== Protein content of whole lung from young C57BL/6 mice (rows 1–419 of 5034) ==

Whole lungs from 3-month-old C57BL/6 mice were homogenised and extracted in four sequential steps of increasing detergent stringency, and the fractions were combined to give a total tissue proteome. The final insoluble step keeps extracellular matrix proteins that ordinary lysis tends to lose, so matrix proteins are well covered.

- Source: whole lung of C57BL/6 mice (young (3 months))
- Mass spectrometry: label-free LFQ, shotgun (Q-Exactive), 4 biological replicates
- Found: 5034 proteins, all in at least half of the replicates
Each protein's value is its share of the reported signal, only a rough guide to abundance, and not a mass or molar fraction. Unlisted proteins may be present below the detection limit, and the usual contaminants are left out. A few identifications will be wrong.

- Ahnak – AHNAK nucleoprotein  3.3%
- Actb – Actin, cytoplasmic 1  2.1%
- Myh9 – Myosin-9  2.1%
- Hspg2 – Basement membrane-specific heparan sulfate proteoglycan core protein  1.6%
- Sptan1 – Spectrin alpha chain, non-erythrocytic 1  1.5%
- Msn – Moesin  1.3%
- Sptbn1 – Spectrin beta chain, non-erythrocytic 1  1.3%
- Lamc1 – Laminin subunit gamma-1  1.3%
- Hbb-bs – Beta-globin  1.3%
- Hba – Hemoglobin subunit alpha  1.2%
- H3c2 – Histone H3.2  1.1%
- H4c1 – Histone H4  1.1%
- Vim – Vimentin  1.1%
- Lamb2 – Laminin subunit beta-2  1%
- H2bc4/H2bc9 – Histone H2B type 1-C/E/G  1%
- Lama5 – Laminin subunit alpha-5  0.94%
- Myh14 – Myosin-14  0.92%
- Lama3 – Laminin subunit alpha-3  0.91%
- Flna – Filamin-A  0.8%
- Tgm2 – Protein-glutamine gamma-glutamyltransferase 2  0.77%
- Cbr2 – Carbonyl reductase [NADPH] 2  0.76%
- Col6a3 – Collagen alpha-3(VI) chain  0.74%
- Tln1 – Talin-1  0.73%
- Plec – Plectin  0.72%
- Myh10 – Myosin-10  0.67%
- Alb – Albumin  0.67%
- H1-4 – Histone H1.4  0.61%
- Vcl – Vinculin  0.59%
- Cavin1 – Caveolae-associated protein 1  0.59%
- Lmna – Prelamin-A/C  0.55%
- Nid1 – Nidogen-1  0.53%
- Lamb3 – Laminin subunit beta-3  0.52%
- Postn – Periostin  0.51%
- Krt19 – Keratin, type I cytoskeletal 19  0.47%
- Lamc2 – Laminin subunit gamma-2  0.47%
- Myh11 – Myosin-11  0.46%
- Ager – Advanced glycosylation end product-specific receptor  0.46%
- Tpm1 – Tropomyosin 1, alpha  0.44%
- H2ax – Histone H2AX  0.41%
- Myo1c – Unconventional myosin-Ic  0.41%
- Actn1 – Alpha-actinin-1  0.4%
- Hspa8 – Heat shock cognate 71 kDa protein  0.4%
- Krt8 – Keratin, type II cytoskeletal 8  0.39%
- Anxa2 – Annexin A2  0.37%
- Cltc – Clathrin heavy chain 1  0.36%
- Lmnb1 – Lamin-B1  0.34%
- Tubb4b – Tubulin beta-4B chain  0.34%
- Clic5 – Chloride intracellular channel protein 5  0.33%
- Cavin2 – Caveolae-associated protein 2  0.32%
- Lamb1 – Laminin subunit beta-1  0.32%
- H1-3 – Histone H1.3  0.32%
- Myh8 – Myosin-8  0.31%
- Prdx6 – Peroxiredoxin-6  0.31%
- Fn1 – Fibronectin  0.31%
- Ctnna1 – Catenin alpha-1  0.31%
- Actn4 – Alpha-actinin-4  0.31%
- Tuba1b – Tubulin alpha-1B chain  0.3%
- Aldh1a1 – Aldehyde dehydrogenase 1A1  0.3%
- Atp5f1b – ATP synthase F(1) complex catalytic subunit beta, mitochondrial  0.3%
- Myl6 – Myosin light polypeptide 6  0.3%
- Col6a1 – Collagen alpha-1(VI) chain  0.3%
- Calm1 – Calmodulin  0.29%
- Anxa5 – Annexin A5  0.29%
- Hsp90ab1 – Heat shock protein HSP 90-beta  0.29%
- Akap2  0.28%
- Eef1a1 – Elongation factor 1-alpha 1  0.27%
- Tns1 – Tensin-1  0.27%
- Ywhaz – 14-3-3 protein zeta/delta  0.26%
- Aldh2 – Aldehyde dehydrogenase, mitochondrial  0.25%
- Myo1b – Unconventional myosin-Ib  0.25%
- Lmo7 – Lmo7 protein  0.25%
- Krt7 – Keratin, type II cytoskeletal 7  0.25%
- Hadha – Trifunctional enzyme subunit alpha, mitochondrial  0.25%
- Ehd2 – EH domain-containing protein 2  0.25%
- Col1a1 – Collagen alpha-1(I) chain  0.24%
- Hspa5 – Endoplasmic reticulum chaperone BiP  0.24%
- Crocc2 – Ciliary rootlet coiled-coil protein 2  0.23%
- Col4a2 – Collagen alpha-2(IV) chain  0.23%
- Macroh2a1 – Core histone macro-H2A.1  0.23%
- Rps27a – Ubiquitin-ribosomal protein eS31 fusion protein  0.23%
- Dpysl2 – Dihydropyrimidinase-related protein 2  0.23%
- Iqgap1 – Ras GTPase-activating-like protein IQGAP1  0.21%
- Tjp1 – Tight junction protein 1  0.2%
- Sec14l3 – SEC14-like 3 (S. cerevisiae)  0.2%
- Hmgb1 – High mobility group protein B1  0.2%
- Nid2 – Nidogen-2  0.2%
- Inmt – Indolethylamine N-methyltransferase  0.19%
- Prx – Periaxin  0.19%
- Gsn – Gelsolin  0.19%
- Lama4 – Laminin subunit alpha-4  0.19%
- Pdia3 – Protein disulfide-isomerase A3  0.18%
- Col6a2 – Collagen alpha-2(VI) chain  0.18%
- Ppia – Peptidyl-prolyl cis-trans isomerase A  0.18%
- Des – Desmin  0.18%
- Col1a2 – Collagen alpha-2(I) chain  0.18%
- Selenbp1/Selenbp2 – Methanethiol oxidase  0.18%
- Myl4 – Myosin light chain 4  0.18%
- Myh1 – Myosin-1  0.17%
- Dync1h1 – Cytoplasmic dynein 1 heavy chain 1  0.17%
- Dcn – Decorin  0.17%
- Atp5f1a – ATP synthase F(1) complex subunit alpha, mitochondrial  0.17%
- Serpinh1 – Serpin H1  0.17%
- Hnrnpa3 – Heterogeneous nuclear ribonucleoprotein A3  0.16%
- Slc25a4 – ADP/ATP translocase 1  0.16%
- Cav1 – Caveolin-1  0.16%
- Fasn – Fatty acid synthase  0.16%
- Macf1 – Microtubule-actin cross-linking factor 1, isoforms 1/2/3/4  0.16%
- Krt18 – Keratin, type I cytoskeletal 18  0.16%
- Myl7 – Myosin regulatory light chain 2, atrial isoform  0.16%
- Ces1d – Carboxylesterase 1D  0.16%
- Bgn – Biglycan  0.16%
- Mfap4 – Microfibril-associated glycoprotein 4  0.16%
- Utrn – Utrophin  0.16%
- Anxa6 – Annexin A6  0.15%
- Ehd4 – EH domain-containing protein 4  0.15%
- Gnai2 – Guanine nucleotide-binding protein G(i) subunit alpha-2  0.15%
- Mdh2 – Malate dehydrogenase, mitochondrial  0.15%
- Actn2 – Alpha-actinin-2  0.15%
- Hnrnpa2b1 – Heterogeneous nuclear ribonucleoproteins A2/B1  0.15%
- P4hb – Protein disulfide-isomerase  0.14%
- Cfl1 – Cofilin-1  0.14%
- Anxa1 – Annexin A1  0.14%
- Crip2 – Cysteine-rich protein 2  0.14%
- H1-5 – Histone H1.5  0.14%
- Hsp90b1 – Endoplasmin  0.13%
- Actg1 – Gamma actin-like protein  0.13%
- Myo1d – Unconventional myosin-Id  0.13%
- Aco2 – Aconitate hydratase, mitochondrial  0.13%
- Tkt – Transketolase  0.13%
- Flnb – Filamin-B  0.13%
- Limch1 – LIM and calponin homology domains-containing protein 1  0.13%
- Ap2b1 – AP-2 complex subunit beta  0.13%
- Fmo2 – Dimethylaniline monooxygenase [N-oxide-forming] 2  0.13%
- Gstm2 – Glutathione S-transferase Mu 2  0.13%
- Vdac1 – Non-selective voltage-gated ion channel VDAC1  0.13%
- Prdx1 – Peroxiredoxin-1  0.13%
- Agrn – Agrin  0.13%
- Hadhb – Trifunctional enzyme subunit beta, mitochondrial  0.12%
- Ywhae – 14-3-3 protein epsilon  0.12%
- Eno1 – Alpha-enolase  0.12%
- Ctnnd1 – Catenin delta-1  0.12%
- Gapdh – Glyceraldehyde-3-phosphate dehydrogenase  0.11%
- Lama2 – Laminin subunit alpha-2  0.11%
- Itgb1 – Integrin beta-1  0.11%
- Anxa3 – Annexin A3  0.11%
- Tmsb4x – Thymosin beta-4  0.11%
- Hp1bp3 – Heterochromatin protein 1-binding protein 3  0.11%
- Hist1h2af/H2ac25/H2ac12/… – Histone H2A type 1-F  0.11%
- Clu – Clusterin  0.11%
- Cgn – Cingulin  0.11%
- H1-0 – Histone H1.0  0.11%
- Idh2 – Isocitrate dehydrogenase [NADP], mitochondrial  0.11%
- Aldoa – Fructose-bisphosphate aldolase A  0.11%
- Tagln2 – Transgelin-2  0.11%
- Ehd1 – EH domain-containing protein 1  0.11%
- Tpm3 – Tropomyosin 3, gamma  0.1%
- Tjp2 – Tight junction protein 2  0.1%
- Tpm4 – Tropomyosin alpha-4 chain  0.1%
- Lum – Lumican  0.1%
- Mylk – Myosin light chain kinase, smooth muscle  0.099%
- Pls3 – Plastin-3  0.099%
- Mprip – Myosin phosphatase Rho-interacting protein  0.099%
- Myl12b – Myosin regulatory light chain 12B  0.099%
- Hsp90aa1 – Heat shock protein HSP 90-alpha  0.098%
- Cald1 – Caldesmon 1  0.098%
- Serpina1c – Alpha-1-antitrypsin 1-3  0.097%
- Cap1 – Adenylyl cyclase-associated protein 1  0.095%
- Rdx – Radixin  0.095%
- Prelp – Prolargin  0.094%
- Eef2 – Elongation factor 2  0.094%
- Ppib – Peptidyl-prolyl cis-trans isomerase B  0.094%
- Acat1 – Acetyl-CoA acetyltransferase, mitochondrial  0.094%
- Pkm – Pyruvate kinase PKM  0.093%
- Emilin1 – EMILIN-1  0.093%
- Arhgdia – Rho GDP-dissociation inhibitor 1  0.093%
- Nherf2 – Na(+)/H(+) exchange regulatory cofactor NHE-RF2  0.092%
- Hspd1 – 60 kDa heat shock protein, mitochondrial  0.092%
- Ywhab – 14-3-3 protein beta/alpha  0.092%
- Fga – Fibrinogen alpha chain  0.092%
- H3-3a/H3-5 – Histone H3.3  0.092%
- Ogdh – 2-oxoglutarate dehydrogenase complex component E1  0.091%
- Rap1b – Ras-related protein Rap-1b  0.091%
- Mb – Myoglobin  0.09%
- Fgb – Fibrinogen beta chain  0.09%
- Akap5 – A-kinase anchor protein 5  0.09%
- Gm20425  0.089%
- Fermt2 – Fermitin family homolog 2  0.088%
- Ldha – L-lactate dehydrogenase A chain  0.087%
- Gstm1 – Glutathione S-transferase Mu 1  0.086%
- Tmod3 – Tropomodulin-3  0.085%
- H2az1/H2az2 – Histone H2A.Z  0.084%
- Fgg – Fibrinogen gamma chain  0.084%
- Gnb2 – Guanine nucleotide-binding protein G(I)/G(S)/G(T) subunit beta-2  0.084%
- Sod1 – Superoxide dismutase [Cu-Zn]  0.084%
- Cd36 – Platelet glycoprotein 4  0.083%
- Calr – Calreticulin  0.082%
- Numa1 – Nuclear mitotic apparatus protein 1  0.082%
- Immt – MICOS complex subunit Mic60  0.082%
- Bcam – Basal cell adhesion molecule  0.082%
- Acadl – Long-chain specific acyl-CoA dehydrogenase, mitochondrial  0.082%
- Ppl – Periplakin  0.082%
- Hnrnpk – Heterogeneous nuclear ribonucleoprotein K  0.081%
- Epb41l2 – Band 4.1-like protein 2  0.08%
- Tppp3 – Tubulin polymerization-promoting protein family member 3  0.079%
- Pgk1 – Phosphoglycerate kinase 1  0.079%
- Ca3 – Carbonic anhydrase 3  0.078%
- Lcp1 – Plastin-2  0.078%
- Ncl – Nucleolin  0.078%
- Vwf – von Willebrand factor  0.077%
- Myof – Myoferlin  0.077%
- Rac1/Rac3 – Ras-related C3 botulinum toxin substrate 1  0.077%
- Tpm2 – Tpm2 protein  0.077%
- Myl11 – Myosin regulatory light chain 11  0.076%
- Ptbp1 – Polypyrimidine tract-binding protein 1  0.076%
- Lmnb2 – Lamin-B2  0.076%
- Acaa2 – 3-ketoacyl-CoA thiolase, mitochondrial  0.076%
- Jup – Junction plakoglobin  0.076%
- Mdh1 – Malate dehydrogenase, cytoplasmic  0.076%
- C3 – Complement C3  0.075%
- Tubb5 – Tubulin beta-5 chain  0.075%
- Csrp1 – Cysteine and glycine-rich protein 1  0.074%
- Fbn1 – Fibrillin-1  0.074%
- Ap2a2 – AP-2 complex subunit alpha-2  0.074%
- Vcp – Transitional endoplasmic reticulum ATPase  0.073%
- Mecp2 – Methyl-CpG-binding protein 2  0.073%
- Gdi2 – Rab GDP dissociation inhibitor beta  0.073%
- Vdac2 – Non-selective voltage-gated ion channel VDAC2  0.072%
- Tinagl1 – Tubulointerstitial nephritis antigen-like  0.072%
- Anxa4 – Annexin A4  0.072%
- Hnrnpu – Heterogeneous nuclear ribonucleoprotein U  0.071%
- Ogn – Mimecan  0.071%
- H1-1 – Histone H1.1  0.071%
- Pfn1 – Profilin-1  0.071%
- Cyp2f2 – Cytochrome P450 2F2  0.071%
- Atp2a2 – Sarcoplasmic/endoplasmic reticulum calcium ATPase 2  0.07%
- S100a8 – Protein S100-A8  0.07%
- Ezr – Ezrin  0.068%
- Atp1a1 – Sodium/potassium-transporting ATPase subunit alpha-1  0.068%
- Rpl6 – Large ribosomal subunit protein eL6  0.068%
- Col4a1 – Collagen alpha-1(IV) chain  0.067%
- Capza2 – F-actin-capping protein subunit alpha-2  0.067%
- Ywhaq – 14-3-3 protein theta  0.066%
- Etfa – Electron transfer flavoprotein subunit alpha, mitochondrial  0.065%
- Tnni3 – Troponin I, cardiac muscle  0.064%
- Tpi1 – Triosephosphate isomerase  0.064%
- Tnnt2 – Troponin T, cardiac muscle  0.063%
- Uqcrc2 – Cytochrome b-c1 complex subunit 2, mitochondrial  0.063%
- Ckm – Creatine kinase M-type  0.063%
- Slc25a5 – ADP/ATP translocase 2  0.063%
- Rplp2 – Large ribosomal subunit protein P2  0.062%
- Rpl7a – Large ribosomal subunit protein eL8  0.062%
- Tsga10 – Testis-specific gene 10 protein  0.061%
- Hspa9 – Stress-70 protein, mitochondrial  0.061%
- Macroh2a2 – Core histone macro-H2A.2  0.061%
- Pc – Pyruvate carboxylase, mitochondrial  0.061%
- Fabp4 – Fatty acid-binding protein, adipocyte  0.06%
- Ywhag – 14-3-3 protein gamma  0.06%
- Top2b – DNA topoisomerase 2-beta  0.06%
- Ca4 – Carbonic anhydrase 4  0.06%
- Cyb5a – Cytochrome b5  0.059%
- Wdr1 – WD repeat-containing protein 1  0.059%
- Gpi – Glucose-6-phosphate isomerase  0.059%
- Scgb1a1 – Uteroglobin  0.058%
- Rpl3 – Large ribosomal subunit protein uL3  0.058%
- Sfpq – Splicing factor, proline- and glutamine-rich  0.058%
- Rpl7 – Large ribosomal subunit protein uL30  0.058%
- Dsp – Desmoplakin  0.057%
- Cox4i1 – Cytochrome c oxidase subunit 4 isoform 1, mitochondrial  0.057%
- Fhl1 – Four and a half LIM domains protein 1  0.057%
- Prpf8 – Pre-mRNA-processing-splicing factor 8  0.057%
- Rplp0 – Large ribosomal subunit protein uL10  0.057%
- Ilk – Scaffold protein ILK  0.057%
- Adh1 – Alcohol dehydrogenase 1  0.057%
- Clic4 – Chloride intracellular channel protein 4  0.056%
- Gnb1 – Guanine nucleotide-binding protein G(I)/G(S)/G(T) subunit beta-1  0.056%
- Smc1a – Structural maintenance of chromosomes protein 1A  0.055%
- Ddx5 – Probable ATP-dependent RNA helicase DDX5  0.055%
- Glud1 – Glutamate dehydrogenase 1, mitochondrial  0.055%
- S100a9 – Protein S100-A9  0.055%
- Ca2 – Carbonic anhydrase 2  0.055%
- Rps4x – Small ribosomal subunit protein eS4  0.055%
- Cdc42 – Cell division control protein 42 homolog  0.054%
- Icam1 – Intercellular adhesion molecule 1  0.054%
- Rsu1 – Ras suppressor protein 1  0.054%
- Vdac3 – Non-selective voltage-gated ion channel VDAC3  0.054%
- Por – NADPH--cytochrome P450 reductase  0.054%
- Q61649 – Alpha-globin mRNA  0.053%
- Pdia4 – Protein disulfide-isomerase A4  0.052%
- Tmpo – Lamina-associated polypeptide 2, isoforms beta/delta/epsilon/gamma  0.052%
- Rps7 – Small ribosomal subunit protein eS7  0.052%
- Rpn1 – Dolichyl-diphosphooligosaccharide--protein glycosyltransferase subunit 1  0.052%
- Smc3 – Structural maintenance of chromosomes protein 3  0.052%
- Rps3 – Small ribosomal subunit protein uS3  0.051%
- Cep135 – Centrosomal protein of 135 kDa  0.051%
- Acly – ATP-citrate synthase  0.051%
- Dpep1 – Dipeptidase 1  0.051%
- Syne2 – Nesprin-2  0.051%
- Sftpa1 – Pulmonary surfactant-associated protein A  0.051%
- Gsta3 – Glutathione S-transferase A3  0.05%
- Ephx1 – Epoxide hydrolase 1  0.05%
- Serpina3k – Serine (or cysteine) peptidase inhibitor, clade A, member 3K  0.05%
- Snrnp200 – U5 small nuclear ribonucleoprotein 200 kDa helicase  0.05%
- H2bc7/H2bc12/Hist1h2bp/… – Histone H2B type 1-F/J/L  0.05%
- Uqcrc1 – Cytochrome b-c1 complex subunit 1, mitochondrial  0.049%
- Npnt – Nephronectin  0.049%
- Hnrnpm – Heterogeneous nuclear ribonucleoprotein M  0.049%
- Ywhah – 14-3-3 protein eta  0.049%
- Serpinb6 – Serpin B6  0.049%
- Cox5a – Cytochrome c oxidase subunit 5A, mitochondrial  0.049%
- Myom2 – Myomesin 2  0.048%
- Tnnc1 – Troponin C, slow skeletal and cardiac muscles  0.048%
- Ap2m1 – AP-2 complex subunit mu  0.048%
- Ctnnb1 – Catenin beta-1  0.048%
- Samhd1 – Deoxynucleoside triphosphate triphosphohydrolase SAMHD1  0.048%
- H3c1 – Histone H3.1  0.048%
- Ddx39b – Spliceosome RNA helicase Ddx39b  0.048%
- Cyb5r3 – NADH-cytochrome b5 reductase 3  0.048%
- Rai14 – Ankycorbin  0.048%
- Rab11b – Ras-related protein Rab-11B  0.047%
- Ldhb – L-lactate dehydrogenase B chain  0.047%
- Cs – Citrate synthase, mitochondrial  0.047%
- Tgfbi – Transforming growth factor-beta-induced protein ig-h3  0.047%
- Add3 – Gamma-adducin  0.047%
- Rpl5 – Large ribosomal subunit protein uL18  0.047%
- Hist2h2aa1/H2ac20 – Histone H2A type 2-A  0.047%
- Rps3a – Small ribosomal subunit protein eS1  0.047%
- Nme2 – Nucleoside diphosphate kinase B  0.047%
- Dstn – Destrin  0.047%
- Ppp1r12a – Protein phosphatase 1 regulatory subunit 12A  0.046%
- Enpep – Glutamyl aminopeptidase  0.046%
- Map4 – Microtubule-associated protein 4  0.046%
- Cat – Catalase  0.046%
- Gstp1/Gstp2 – Glutathione S-transferase P 1  0.046%
- Decr1 – 2,4-dienoyl-CoA reductase [(3E)-enoyl-CoA-producing], mitochondrial  0.046%
- Svil – Supervillin  0.046%
- Rps2 – Small ribosomal subunit protein uS5  0.046%
- Tagln – Transgelin  0.046%
- S100a6 – Protein S100-A6  0.046%
- Capzb – F-actin-capping protein subunit beta  0.046%
- Ppp2r1a – Serine/threonine-protein phosphatase 2A 65 kDa regulatory subunit A alpha isoform  0.045%
- Hnrnpd – Heterogeneous nuclear ribonucleoprotein D0  0.045%
- Myl1 – Myosin light chain 1/3, skeletal muscle isoform  0.045%
- Hspa12b – Heat shock 70 kDa protein 12B  0.045%
- Aspn – Asporin  0.045%
- Hnrnpl – Heterogeneous nuclear ribonucleoprotein L  0.045%
- Eftud2 – 116 kDa U5 small nuclear ribonucleoprotein component  0.044%
- Prdx5 – Peroxiredoxin-5, mitochondrial  0.044%
- Pdia6 – Protein disulfide-isomerase A6  0.044%
- Myh2 – Myosin-2  0.044%
- Ace – Angiotensin-converting enzyme  0.044%
- Nono – Non-POU domain-containing octamer-binding protein  0.044%
- Myom1 – Myomesin-1  0.043%
- Sod2 – Superoxide dismutase [Mn], mitochondrial  0.043%
- Ran – GTP-binding nuclear protein Ran  0.043%
- Psme1 – Proteasome activator complex subunit 1  0.043%
- Septin7 – Septin-7  0.043%
- Dynll2 – Dynein light chain 2, cytoplasmic  0.043%
- S100a10 – Protein S100-A10  0.043%
- S100a11 – Protein S100-A11  0.042%
- Got2 – Aspartate aminotransferase, mitochondrial  0.042%
- Npm1 – Nucleophosmin  0.042%
- Cav2 – Caveolin-2  0.042%
- Cct6a – T-complex protein 1 subunit zeta  0.042%
- Rack1 – Small ribosomal subunit protein RACK1  0.042%
- Akr1b1 – Aldo-keto reductase family 1 member B1  0.042%
- Kank2 – KN motif and ankyrin repeat domain-containing protein 2  0.042%
- Efhd2 – EF-hand domain-containing protein D2  0.041%
- Prkar2a – cAMP-dependent protein kinase type II-alpha regulatory subunit  0.041%
- Cdh5 – Cadherin-5  0.041%
- Myl3 – Myosin light chain 3  0.041%
- Cct8 – T-complex protein 1 subunit theta  0.041%
- Rrbp1 – Ribosome-binding protein 1  0.04%
- Myo6 – Unconventional myosin-VI  0.04%
- Ppp1cb – Serine/threonine-protein phosphatase PP1-beta catalytic subunit  0.04%
- Cltb – Clathrin light chain B  0.04%
- Uba1 – Ubiquitin-like modifier-activating enzyme 1  0.04%
- Rps9 – Small ribosomal subunit protein uS4  0.04%
- Cox6c – Cytochrome c oxidase subunit 6C  0.04%
- Rab1a – small monomeric GTPase  0.04%
- Epb41l5 – Band 4.1-like protein 5  0.04%
- Fmo1 – Flavin-containing monooxygenase 1  0.039%
- Pzp – Pregnancy zone protein  0.039%
- Chil3 – Chitinase-like protein 3  0.039%
- Sf3b1 – Splicing factor 3B subunit 1  0.039%
- Podxl – Podocalyxin  0.039%
- Arpc1b – Actin-related protein 2/3 complex subunit 1B  0.039%
- Rpl23a – Large ribosomal subunit protein uL23  0.039%
- Rpl4 – Large ribosomal subunit protein uL4  0.039%
- Cbx3 – Chromobox protein homolog 3  0.039%
- Spata18 – Mitochondria-eating protein  0.039%
- Cox5b – Cytochrome c oxidase subunit 5B, mitochondrial  0.039%
- Col12a1 – Collagen alpha-1(XII) chain  0.038%
- Hmgb2 – High mobility group protein B2  0.038%
- Atp5pd – ATP synthase peripheral stalk subunit d, mitochondrial  0.038%
- Rpl10a – Large ribosomal subunit protein uL1  0.038%
- Rpl17 – Large ribosomal subunit protein uL22  0.038%
- Snd1 – Staphylococcal nuclease domain-containing protein 1  0.038%
- Arpc2 – Actin-related protein 2/3 complex subunit 2  0.038%
- Tmod1 – Tropomodulin-1  0.038%
- Itga8 – Integrin alpha-8  0.037%
- Txn – Thioredoxin  0.037%
- Fbln5 – Fibulin-5  0.037%
- Pgd – 6-phosphogluconate dehydrogenase, decarboxylating  0.037%
- Coro1a – Coronin-1A  0.037%
- Eif4a3 – Eukaryotic initiation factor 4A-III  0.037%
- Sdha – Succinate dehydrogenase [ubiquinone] flavoprotein subunit, mitochondrial  0.037%
- Rps6 – Small ribosomal subunit protein eS6  0.037%
- Prdx2 – Peroxiredoxin-2  0.037%
- Sf3b3 – Splicing factor 3B subunit 3  0.037%
- Lyn – Non-specific protein-tyrosine kinase  0.037%
- Cct2 – T-complex protein 1 subunit beta  0.037%
- Apoa1 – Apolipoprotein A-I  0.037%
- Fth1 – Ferritin heavy chain  0.036%
- Cct5 – T-complex protein 1 subunit epsilon  0.036%
- Myl2 – Myosin regulatory light chain 2, ventricular/cardiac muscle isoform  0.036%
- Mpz – Myelin protein P0  0.036%
- Pdcd6ip – Programmed cell death 6-interacting protein  0.036%
- Mvp – Major vault protein  0.036%
- Pabpc1 – Polyadenylate-binding protein 1  0.036%

Values are each protein's share of the total measured intensity, not absolute amounts. Basement membrane components rank high, including perlecan (Hspg2), several laminin chains (Lamc1, Lamb2, Lama5) and nidogen-1, alongside the alveolar type 1 cell marker Ager and Clic5. Haemoglobin chains and albumin are among the most abundant proteins because lung tissue holds a lot of blood. Smooth muscle myosin (Myh11) and epithelial keratins 8 and 19 reflect the airway and vascular walls. Cardiac muscle proteins (Myh6, titin, cardiac actin Actc1) rank above lung cell markers such as Ager. This points to heart tissue carried over with the lungs, or to the cardiac muscle sleeves of the pulmonary veins.